## Insulin-stimulated versus basal phosphorylation in epitrochlearis muscle of aged ad libitum-fed female rats

Isolated epitrochlearis muscles from 22-month-old female rats on an ad libitum diet were incubated with or without insulin before phosphoproteomic profiling. Insulin acts through PI3K and AKT to promote GLUT4-mediated glucose uptake and, downstream, to activate mTORC1.

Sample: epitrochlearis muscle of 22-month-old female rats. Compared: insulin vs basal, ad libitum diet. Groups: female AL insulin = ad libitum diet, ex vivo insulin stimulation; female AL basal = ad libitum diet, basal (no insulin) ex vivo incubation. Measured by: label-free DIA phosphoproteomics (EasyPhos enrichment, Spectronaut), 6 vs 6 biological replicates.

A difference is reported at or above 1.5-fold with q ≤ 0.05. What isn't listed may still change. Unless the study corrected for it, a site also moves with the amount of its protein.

Of 6207 phosphorylation sites tested, 8 were higher and none lower in “female AL insulin” than in “female AL basal”.

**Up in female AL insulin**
- AKT1 substrate 1 (Akt1s1 T247) [D3ZH75]	5.9x
- Growth factor receptor-bound protein 10 (Grb10 S490) [P0CE43]	2.5x
- TBC1 domain family member 4 (Tbc1d4 S350) [D3ZGN0]	2.4x
- Growth factor receptor-bound protein 10 (Grb10 S479) [P0CE43]	2.4x
- Growth factor receptor-bound protein 10 (Grb10 S481) [P0CE43]	2.4x
- TBC1 domain family member 4 (Tbc1d4 S579) [D3ZGN0]	2.4x
- TBC1 domain family member 4 (Tbc1d4 S578) [D3ZGN0]	2.3x
- TBC1 domain family member 4 (Tbc1d4 S353) [D3ZGN0]	2x

The strongest gain is on PRAS40 (Akt1s1) T247, a direct AKT site; several TBC1D4 (AS160) sites that control GLUT4 trafficking also rose. Three nearby sites on the adaptor Grb10 rose as well, one of them second only to PRAS40; Grb10 is phosphorylated by mTORC1 and acts as a feedback brake on insulin receptor signalling.